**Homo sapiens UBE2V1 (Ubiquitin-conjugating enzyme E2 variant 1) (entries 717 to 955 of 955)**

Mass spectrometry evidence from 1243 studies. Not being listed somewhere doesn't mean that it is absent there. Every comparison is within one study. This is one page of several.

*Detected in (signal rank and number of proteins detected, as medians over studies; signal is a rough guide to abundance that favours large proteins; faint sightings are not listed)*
* MCF7-TR cells  no. 2000 of 3100 (1 study)
* valve interstitial cells  no. 3100 of 7600 (1 study)
* ABC-1 cells  no. 2000 of 3300 (1 study)
* dermal microvascular endothelial cells  no. 2900 of 6500 (1 study)
* HepAD38 cells  no. 2400 of 4400 (1 study)
* telencephalic organoids  no. 2800 of 5900 (1 study)
* ovarian clear cell carcinoma cells  no. 2900 of 6100 (1 study)
* intracellular in epithelial cells (Pseudomonas aeruginosa with Homo sapiens)  no. 2400 of 4200 (1 study)
* N/TERT-1 keratinocytes  no. 3100 of 6900 (1 study)
* HPNE cells  no. 2600 of 4900 (1 study)
* SNU-423 cells  no. 3000 of 6600 (1 study)
* jejunal enteroids  no. 3100 of 6700 (1 study)
* pluripotent stem cell-derived neurons  no. 2400 of 4100 (1 study)
* synovial membrane  no. 3200 of 7000 (1 study)
* adipose-derived stem cells  no. 2100 of 3100 (1 study)
* jejunal mucosa  no. 3100 of 6400 (1 study)
* luminal progenitor cells  no. 3000 of 5800 (1 study)
* OV81.2 cells  no. 3300 of 7200 (1 study)
* Hep3B2.1-7 cells  no. 3200 of 6600 (1 study)
* neuroepithelial stem cells  no. 2200 of 3200 (1 study)
* placenta barrier model  no. 3500 of 7000 (1 study)
* liver spheroids  no. 3200 of 5900 (1 study)
* nasal mucosa  no. 2800 of 4000 (1 study)
* astrocytes (Homo sapiens with Severe acute respiratory syndrome coronavirus 2)  no. 3300 of 5600 (1 study)
* mesangial cells  no. 3700 of 6800 (1 study)
* THP-1 macrophages (Homo sapiens with Vaccinia virus)  no. 3800 of 7200 (1 study)
* astrocytes (Homo sapiens with Human immunodeficiency virus 1 with Severe acute respiratory syndrome coronavirus 2)  no. 3400 of 5600 (1 study)
* kidney tubulointerstitium  no. 3800 of 6800 (1 study)
* RC-K8 cells  no. 4500 of 7800 (1 study)
* iPSC-derived retinal pigment epithelium  no. 4500 of 7600 (1 study)
* OV231 cells  no. 4500 of 7200 (1 study)
* 1BR3-hTERT cells  no. 4700 of 7400 (1 study)
* Huh7 cells (Homo sapiens with SARS coronavirus)  no. 4500 of 6500 (1 study)
* D283 Med cells  no. 5500 of 9600 (1 study)
* Huh7 cells (Homo sapiens with MERS coronavirus)  no. 4800 of 6900 (1 study)

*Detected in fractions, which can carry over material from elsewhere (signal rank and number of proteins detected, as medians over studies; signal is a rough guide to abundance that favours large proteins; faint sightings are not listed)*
* iPSC-derived motor neurons, synaptosomes  no. 91 of 3300 (1 study)
* RPE-1 cells, culture medium  no. 20 of 130 (1 study)
* LS1034 cells, culture medium  no. 180 of 5700 (1 study)
* MDA-MB-231 cells, cytosol  no. 210 of 4200 (1 study)
* natural killer cells, extracellular vesicles  no. 94 of 700 (1 study)
* regulatory T cells, extracellular vesicles  no. 110 of 840 (1 study)
* keratinocytes, culture medium  no. 140 of 1200 (1 study)
* Caco-2 cells, culture medium  no. 190 of 2100 (2 studies, 160 to 220)
* MCF7 cells, cytosol  no. 120 of 810 (1 study)
* LoVo cells, culture medium  no. 200 of 2100 (1 study)
* activated naive B cells, cytoplasm  no. 100 of 560 (1 study)
* foreskin fibroblasts, cytoplasm  no. 340 of 5900 (1 study)
* HCT116 cells, culture medium  no. 220 of 2400 (1 study)
* neuroblastoma tumoroids, culture medium  no. 160 of 1200 (1 study)
* MCF7 cells, extracellular vesicles  no. 250 of 2600 (1 study)
* MCF-7 cells, culture medium  no. 120 of 580 (1 study)
* engineered vascular tissue, soluble extract  no. 470 of 8100 (1 study)
* MDA-MB-231 cells, culture medium  no. 200 of 1400 (2 studies, 160 to 240)
* HT-29 cells, culture medium  no. 260 of 2200 (1 study)
* SW480 cells, culture medium  no. 260 of 2200 (1 study)
* HUVEC, culture medium  no. 320 of 3100 (1 study)
* COLO 205 cells, culture medium  no. 270 of 2200 (1 study)
* HEK293F cells, cytosol  no. 320 of 2900 (1 study)
* OMM2.5 cells, extracellular vesicles  no. 240 of 1600 (1 study)
* HT-29 cells, extracellular vesicles  no. 280 of 2300 (1 study)
* induced pluripotent stem cells, culture medium  no. 240 of 1600 (1 study)
* naive pluripotent stem cells, chromatin  no. 450 of 5600 (1 study)
* HD-MB03 cells, nucleus  no. 280 of 2200 (1 study)
* HEK293T cells, lysosomes  no. 320 of 2600 (1 study)
* PANC-1 cells, culture medium  no. 300 of 2200 (2 studies, 250 to 350)
* brain microvascular endothelial cells, culture medium  no. 270 of 1700 (1 study)
* LoVo cells, extracellular vesicles  no. 300 of 2000 (1 study)
* THP-1 macrophages, culture medium  no. 230 of 1100 (2 studies, 180 to 270)
* LN-308 cells, culture medium  no. 230 of 1100 (1 study)
* 3D bone model, culture medium  no. 340 of 2300 (1 study)
* neutrophils, cytosol  no. 280 of 1500 (1 study)
* HPDE cells, culture medium  no. 340 of 2000 (1 study)
* HEK293F cells, cytoplasm  no. 590 of 5700 (1 study)
* HS-5 cells, culture medium  no. 360 of 1900 (1 study)
* MEG-01 cells, secretome  no. 410 of 2300 (1 study)
* MRC-5 cells, extracellular vesicles  no. 240 of 830 (1 study)
* RKO cells, culture medium  no. 400 of 2200 (1 study)
* MDA-MB-231 cells, membranes  no. 570 of 4300 (1 study)
* fibroblasts, culture medium  no. 360 of 1700 (1 study)
* blood, depleted of abundant proteins  no. 290 of 1100 (1 study)
* Caco-2 cells, extracellular vesicles  no. 360 of 1700 (1 study)
* MDA-MB-231 cells, extracellular vesicles  no. 400 of 2100 (1 study)
* seminal plasma, extracellular vesicles  no. 420 of 2200 (1 study)
* PC-3 cells, extracellular vesicles  no. 550 of 3600 (1 study)
* glioblastoma cells, culture medium  no. 440 of 2400 (1 study)
* AsPC-1 cells, culture medium  no. 350 of 1300 (1 study)
* KG-1a cells, SMA-resistant membranes  no. 500 of 2700 (1 study)
* fibroblasts, cytosol  no. 750 of 6100 (1 study)
* HCT116 cells, extracellular vesicles  no. 420 of 1800 (1 study)
* fibroblasts, cytosol (Homo sapiens with Murine respirovirus)  no. 760 of 5900 (1 study)
* MCF10A cells, extracellular vesicles  no. 460 of 2100 (1 study)
* C91/PL cells, virions (Homo sapiens with Human T-lymphotropic virus 1)  no. 470 of 2100 (1 study)
* BLaER1 cells, chromatin  no. 720 of 4800 (1 study)
* C-33 A cells, cytoplasm  no. 500 of 2300 (1 study)
* amniotic fluid, extracellular vesicles  no. 690 of 4100 (2 studies, 660 to 710)
* WI-26 fibroblasts, culture medium  no. 480 of 2000 (1 study)
* MIA PaCa-2 cells, culture medium  no. 550 of 2600 (2 studies, 520 to 590)
* platelets, secretome  no. 480 of 1900 (1 study)
* adipocytes, culture medium  no. 440 of 1600 (1 study)
* nasal epithelial cells, mucus  no. 710 of 4000 (1 study)
* bronchial epithelial cells, mucus  no. 720 of 4000 (1 study)
* aorta, whole extract  no. 510 of 2000 (1 study)
* pancreatic stellate cells, culture medium  no. 550 of 2100 (1 study)
* MDA-MB-231 cells, nucleus  no. 820 of 4600 (1 study)
* LAPC-4 cells, extracellular vesicles  no. 940 of 5600 (1 study)
* virions (Zaire ebolavirus with Homo sapiens)  no. 750 of 3300 (1 study)
* NCI-H358 cells in decellularized lung scaffold, extracellular matrix extract (Homo sapiens with Rattus norvegicus)  no. 710 of 3000 (1 study)
* U937 cells, culture medium  no. 600 of 2100 (1 study)
* HNSCC cell lines, culture medium  no. 730 of 3000 (1 study)
* PANC-1 cells, extracellular vesicles  no. 710 of 2500 (1 study)
* engineered vascular tissue, ECM-enriched extract (guanidine)  no. 1300 of 7800 (1 study)
* umbilical vein endothelial cells, mitochondria (Homo sapiens with Acinetobacter baumannii)  no. 750 of 2600 (1 study)
* ASC52telo cells, extracellular vesicles  no. 920 of 3700 (1 study)
* vascular smooth muscle cells, extracellular vesicles  no. 980 of 3900 (1 study)
* fibroblasts, mitochondria-enriched membranes  no. 910 of 3100 (1 study)
* HCT116 cells, nucleus  no. 980 of 3500 (1 study)
* HEK293T cells, microsomes  no. 1400 of 6400 (1 study)
* neuroblastoma xenograft, plasma membrane  no. 1100 of 4400 (1 study)
* 16HBE14o- cells, microvesicles (Homo sapiens with Mycobacteroides abscessus)  no. 1200 of 4500 (1 study)
* HBEC34-KT cells, culture medium  no. 1300 of 5000 (1 study)
* angular gyrus, sarkosyl-insoluble fraction  no. 1900 of 7500 (1 study)

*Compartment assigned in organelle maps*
* cytosol (UniProt gives nucleus)  iNeurons, HaCaT cells, A549 cells
* nucleus  HCT116 cells

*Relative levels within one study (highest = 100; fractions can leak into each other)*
* HT-29 cells 100, induced pluripotent stem cells 56, RKO cells 54
* SET-2 cells 100, MOLM-13 cells 96, PL-21 cells 88, KG-1 cells 87, down to HL-60 cells 31
* COR-L24 cells 100, TT cells 96, SU.86.86 cells 50, KYSE-270 cells 40
* fractions of trophectoderm stem cells: whole 100, extracellular vesicles 80
* MCF7 cells 100, BLM cells 59, NCI-H2030 cells 55, SK-MEL-147 cells 53, down to A431 cells 32
* SW1990 cells 100, MIA PaCa-2 cells 26, AsPC-1 cells 26, Panc 10.05 cells 22, down to PANC-1 cells 12
* NCI-H23 cells culture medium 100, NCI-H1437 cells culture medium 36, NCI-H1975 cells culture medium 36
* OVSAHO cells 100, KURAMOCHI cells 93, JHOC-5 cells 88, NIH:OVCAR-3 cells 87, down to SK-OV-3 cells 40
* red blood cells 100, reticulocytes 66, bone marrow reticulocytes 14
* fractions of neural stem cells: cytosol 100, whole 90, nucleus 32
* BT-549 cells 100, MDA-MB-231 cells 87, MCF10A cells 46
* fractions of HEK293T cells: whole 100, microsomes 67, REEP5-positive ER membrane vesicles 29
* fractions of HEK293T cells: whole 100, microsomes 66, SEC61b-positive ER membrane vesicles 48
* fractions of aorta: whole extract 100, anion exchange late peak 5, heparin cation exchange peak 2

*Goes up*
* PeS-9 (4 µM, 48 h) vs DMSO vehicle — human 22Rv1 prostate cancer cells — 1.6× (n=3)
* about 31-33 weeks vs about 20 weeks of gestation — albumin-depleted amniotic fluid from pregnant women — 1.4× (n=7)
* about 31-33 weeks vs about 26 weeks of gestation — albumin-depleted amniotic fluid from pregnant women — 1.3× (n=7)
* 24 h after induction vs uninduced, both DMSO vehicle — chromatin fraction of human BLaER1 cells — 1.9× (n=3)
* COVID-19 patients vs healthy controls — high-abundance-protein-depleted serum from adult humans — 1.3× (n=7)
* BT-549 triple-negative breast cancer cells vs non-tumorigenic MCF-10A cells — human BT-549 breast cancer cells vs human MCF-10A breast epithelial cells — 2.1× (n=9)
* SARS-CoV-2 infection (24 h) vs mock — human Calu-3 cells — 1.7× (n=3)
* complicated lesion vs atheromatous plaque — human carotid artery tissue — quantified only in Complicated lesion (n=5)
* day 43 vs day 0 of differentiation — human cerebral organoids derived from stem cells — 1.5× (n=4)
* day 70 vs day 0 of differentiation — human cerebral organoids derived from stem cells — 1.9× (n=4)
* day 120 vs day 0 of differentiation — human cerebral organoids derived from stem cells — 1.9× (n=4)
* subarachnoid hemorrhage vs control — cerebrospinal fluid from human patients — 2.1× (n=4)
* IFNα2a vs untreated, in USP18 knockout — human HAP1 cells — 1.7× (n=3)
* MG132 vs DMSO in cysteine-free medium — human HEK293T cells — 2× (n=4)
* MLN4924 vs DMSO in cysteine-free medium — human HEK293T cells — 1.5× (n=4)
* miR-940 overexpression vs control pre-miR transfection — human HT-1080 fibrosarcoma cells — 2.8× (n=4)
* day 7 vs day 0 of differentiation — human imBMEP-A immortalized bone marrow erythroid progenitor cells — 2.1× (n=8)
* Ngn2-induced neurons (18 days) vs hiPSCs — human hiPSC-derived Ngn2-induced neurons vs human hiPSCs — 1.9× (n=2)
* day 14 of neuronal differentiation vs undifferentiated iPSCs — human KOLF2.1J iPSCs differentiated into neurons in culture — 1.8× (n=5)
* apical-out suspension culture vs Matrigel culture, both in differentiation medium for 6 days — human jejunal enteroids derived from adult stem cells — 1.7× (n=4)
* ATP6V1E1 knockdown vs non-targeting control — lysosomes isolated by Lyso-IP from human K562 CRISPRi cells (total lysosomal extract) — 2.2× (n=3)
* PUM2 siRNA vs non-targeting siRNA — human KGN granulosa tumor cells — 1.6× (n=3)
* chromophobe renal cell carcinoma tumour vs adjacent healthy kidney tissue — adjacent non-tumour kidney tissue from patients with chromophobe renal cell carcinoma — 1.8× (n=10)
* tamoxifen-resistant (TAMR) vs parental, both serum-starved and unstimulated — human MCF7 breast cancer cells — 1.6× (n=3)
* cisplatin-resistant vs cisplatin-sensitive — human MDA-MB-231 triple-negative breast cancer cells — 1.7× (n=3)
* palbociclib (7 days) vs DMSO, in serum-containing medium — human MDA-MB-231 breast cancer cells — 1.3× (n=2)
* palbociclib (7 days) vs DMSO, serum-free medium for the last 24 h — human MDA-MB-231 breast cancer cells — 1.3× (n=3)
* MDA-MB-231 triple-negative breast cancer cells vs non-tumorigenic MCF-10A cells — human MDA-MB-231 breast cancer cells vs human MCF-10A breast epithelial cells — 1.8× (n=9)
* M2c (M-CSF, then IL-10) vs M1 (GM-CSF, then LPS and IFN-γ) — primary human monocyte-derived macrophages differentiated in vitro from blood CD14+ monocytes — 2.2× (n=4)
* long-term zinc treatment vs untreated — human PC-3 prostate cancer cells — 1.7× (n=3)
* STAU1 knockdown vs control — human RD embryonal rhabdomyosarcoma cells — 1.5× (n=3)
* day 18 vs day 0 of neuronal induction, 2D culture — human ReNcell neural stem cells differentiated into neurons — 1.4× (n=2)
* palbociclib alone (enlarged) vs palbociclib plus Torin1 for 6 days — human RPE1 cells arrested in G1 with palbociclib — 1.4× (n=3)
* 10 µM TBBPS vs DMSO (8 days) — in vitro differentiated human SGBS adipocytes — 1.6× (n=4)
* 2 days after wounding vs 1 day after wounding — full-thickness skin biopsies from leg wounds of healthy older adults — 1.7× (n=14)
* 7 days after wounding vs 1 day after wounding — full-thickness skin biopsies from leg wounds of healthy older adults — 1.8× (n=14)
* TNF plus cycloheximide (24 h) vs before treatment — culture supernatant of human THP-1 cells — 2.1× (n=4)
* reconditioning with whole blood vs decellularized — tissue-engineered human veins — 1.4× (n=15)

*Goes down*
* EBV infection (4 days) vs uninfected — primary B cells isolated from human peripheral blood and cultured — 1.4× (n=3)
* EBV infection (7 days) vs uninfected — primary B cells isolated from human peripheral blood and cultured — 1.5× (n=3)
* EBV infection (14 days) vs uninfected — primary B cells isolated from human peripheral blood and cultured — 1.5× (n=3)
* EBV infection (28 days) vs uninfected — primary B cells isolated from human peripheral blood and cultured — 1.5× (n=3)
* adipogenic differentiation (14 days) vs undifferentiated — human bone marrow-derived mesenchymal stromal cells expanded in culture — 1.8× (n=5)
* bone marrow (immature) reticulocytes vs circulating reticulocytes — human bone marrow reticulocytes vs human circulating reticulocytes isolated from peripheral blood — 4.8× (n=4)
* atheromatous plaque vs healthy artery — human carotid artery tissue — quantified only in Healthy (n=5)
* 120 days of differentiation vs undifferentiated stem cells — human neocortex-derived neuroepithelial stem cell cultures — 2× (n=2)
* miR-497-5p mimic vs negative control mimic — human HCT116 colorectal cancer cells — 1.6× (n=3)
* HBO1 overexpression vs empty vector — human HEK293T cells — quantified only in vector control (n=3)
* cPDS vs untreated — human HEK293T cells — 1.7× (n=5)
* HCMV infection (72 h) vs mock, in wild-type cells — human HFF-1 foreskin fibroblasts — 1.8× (n=4)
* MG132 (from 2 h after infection) vs no MG132, in vaccinia virus infection at 12 h — human HFFF-TERT fibroblasts — 1.4× (n=3)
* narciclasine (24 h) vs DMSO — human HMC3 microglial cells — 1.6× (n=3)
* Torin2 (24 h) vs DMSO — human HMC3 microglial cells — 2.6× (n=3)
* MERS-CoV infection (24 h) vs mock — human Huh7 hepatoma cells — 1.3× (n=3)
* day 28 of neuronal differentiation vs undifferentiated iPSCs — human KOLF2.1J iPSCs differentiated into neurons in culture — 1.8× (n=5)
* day 5 vs day 0 of doxycycline-induced NGN3 differentiation — human NGN3-inducible iPSC-derived neurons (NGN3m line) differentiated in culture — 2.2× (n=3)
* day 5 vs day 3 of doxycycline-induced NGN3 differentiation — human NGN3-inducible iPSC-derived neurons (NGN3m line) differentiated in culture — 2.7× (n=3)
* HSV-1 (MOI 1, 5 days) vs mock infection — human iPSC-derived (KOLF2.1J) neurons differentiated for 21 days — 1.9× (n=3)
* day 7 of differentiation vs day 0 iPSCs — human Ff-I01 iPSCs differentiated into hepatocyte-like cells in 2D culture — 1.5× (n=3)
* day 9 of differentiation vs day 0 iPSCs — human Ff-I01 iPSCs differentiated into hepatocyte-like cells in 2D culture — 1.5× (n=3)
* day 11 of differentiation vs day 0 iPSCs — human Ff-I01 iPSCs differentiated into hepatocyte-like cells in 2D culture — 1.5× (n=3)
* day 13 of differentiation vs day 0 iPSCs — human Ff-I01 iPSCs differentiated into hepatocyte-like cells in 2D culture — 1.8× (n=3); this study has 2 more such comparisons
* 100 nM CG-428 (2 h) vs DMSO — human KM-12 colorectal cancer cells — 2× (n=3)
* 100 nM JWJ-378 (6 h) vs DMSO — human KM-12 colorectal cancer cells — 2.5× (n=3)
* co-culture with neural progenitor cells vs spheroids alone — human MCF-7 breast cancer cells FACS-sorted from 3D spheroids — 2× (n=4)
* ruxolitinib vs untreated, both in hypoxia (1% O2) — mitochondria isolated from human MCF-7 cells — 3.1×
* day 18 vs day 0 of neuronal induction, 3D culture — human ReNcell neural stem cells differentiated into neurons — 1.6× (n=2)
* retinoic acid in 10% FBS for 6 days vs undifferentiated — human SH-SY5Y neuroblastoma cells — 1.8× (n=3)
* 500 nM decitabine vs untreated — human SKOV3-IP1 ovarian cancer cells — 1.5× (n=3)
* sham-irradiated cultures at 7 days vs 1 day — 3D aggregates of human embryonic stem cell-derived cardiomyocytes (H9 line), 60 days old — 1.9× (n=5)
* FB23-2 (8 µM, 24 h) vs DMSO — patient-derived SU-DIPGXIII diffuse midline glioma cells — quantified only in DMSO control (n=3)

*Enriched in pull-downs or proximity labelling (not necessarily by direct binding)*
* anti-p110alpha pull-down vs IgG control — immunoprecipitates from human EFE184 endometrial cancer cells — quantified only in p110alpha IP (n=3)
* PARP10 pull-down vs control pull-down — His-PARP10 pull-downs from human HCT116 cell lysate — 2.1× (n=4)
* anti-SSBP1 antibody vs control IgG — antibody-guided proximity-labeling pull-downs from human HEK293T cells — quantified only in SSBP1 antibody (n=3)
* TLR7 probe vs IgG control — streptavidin pull-downs of cell-surface proximity-labelled human MEL562 melanoma cells — 11× (n=3)
* STAT1-TurboID vs TurboID-GFP, no IFN-α2 — streptavidin pull-downs of biotinylated proteins from human MRC-5/hTERT lung fibroblasts expressing TurboID fusions — quantified only in STAT1 0 min (n=3)

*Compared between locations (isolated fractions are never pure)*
* anion exchange late peak vs protein extract — guanidine-HCl extracts of thoracic aortic aneurysm tissue from patients — 18× lower (n=4)
* heparin cation exchange peak vs protein extract — guanidine-HCl extracts of thoracic aortic aneurysm tissue from patients — 45× lower (n=4)
* P1 subpopulation vs unfractionated bulk sEVs — Homo sapiens cardiac progenitor cells extracellular vesicles — 2.1× higher (n=4)
* nucleus vs cytosol, resting cells — Homo sapiens CD4+ T cells — 2.1× lower (n=3)
* membrane/organelle fraction vs cytosol, resting cells — Homo sapiens CD4+ T cells — 2.8× lower (n=3)
* isolated cerebral vessels vs bulk cortical tissue — cortical brain tissue of healthy adult humans — 14× lower (n=4)
* nuclear vs cytoplasmic fraction, mock-infected — Homo sapiens foreskin fibroblasts — 34× lower (n=3)
* tumor cell regions vs cancer-associated fibroblast regions — Homo sapiens — 1.7× lower (n=3)
* red HAVOC partition vs bulk section — FFPE IDH-wild-type glioblastoma tissue sections — 1.7× lower (n=3)
* nuclear fraction vs cytoplasmic fraction — Homo sapiens HEK293F cells — 6× lower (n=4)
* microsomes vs cell lysate — human HEK293T cells expressing cleavable epitope-tagged REEP5 — 1.6× lower (n=3)
* microsomes vs cell lysate — human HEK293T cells expressing cleavable epitope-tagged SEC61b — 1.5× lower (n=3)
* HT-29 cells vs iPSCs — Homo sapiens — 1.8× higher (n=3)
* MCF-7 vs HEK293 cells — Homo sapiens — 3.1× higher (n=3)
* nucleus vs whole cell input — human neural stem cells — 2.4× lower (n=4)
* nucleus vs cytosol — human neural stem cells — 2.9× lower (n=4)
* SCC-25 cells vs HSC-6 cells — Homo sapiens — 1.9× lower (n=3)
* spinal cord vs cerebral cortex — formalin-fixed paraffin-embedded mid-gestation human fetal brain tissue (14-16 gestational weeks) — 1.6× higher (n=6)
* small extracellular vesicles vs cell lysate — human SW620 colorectal cancer cells — 1.5× higher (n=3)

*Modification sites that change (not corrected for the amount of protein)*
* K10 ubiquitylation (GlyGly on lysine) (Q13404): atrial fibrillation vs sinus rhythm — left atrial appendage tissue of patients undergoing cardiac valve surgery — 1.8× lower (n=3)
* K87 acetylation (Q13404): KANSL2 knockout vs wild type — human JJN3 multiple myeloma cells — 1.6× higher (n=4)
* S146 phosphorylation (Q13404): 10% serum (10 min) vs untreated — human cardiac myocytes (HCM) in culture — 3.1× lower (n=4)
* S146 phosphorylation (Q13404): 10% serum (10 min) vs untreated — human DLD-1 cells — 1.6× lower (n=4)
* S146 phosphorylation (Q13404): monkeypox virus infection (12 h) vs mock — human foreskin fibroblast HFF-1 cells — 1.8× higher (n=5)
* S146 phosphorylation (Q13404): monkeypox virus infection (24 h) vs mock — human foreskin fibroblast HFF-1 cells — 3.1× higher (n=5)
* S146 phosphorylation (Q13404): tamoxifen-resistant (TAMR) vs parental, both serum-starved and unstimulated — human MCF7 breast cancer cells — 3× higher (n=3)